Pou5f2 – POU domain, class 5, transcription factor 2, Mus musculus

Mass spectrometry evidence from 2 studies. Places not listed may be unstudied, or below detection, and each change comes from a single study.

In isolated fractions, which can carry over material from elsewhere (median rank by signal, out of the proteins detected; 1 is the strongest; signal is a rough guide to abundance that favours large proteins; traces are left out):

• pachytene/diplotene/diakinesis spermatocytes, chromatin [no. 530 of 2000 (1 study)]

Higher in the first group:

• early diplotene vs late pachytene spermatocytes [sorted male germ cells from mouse testis]: 4.9x (n=3)

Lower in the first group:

• round spermatids vs late diplotene spermatocytes [sorted male germ cells from mouse testis]: 8.4x (n=3)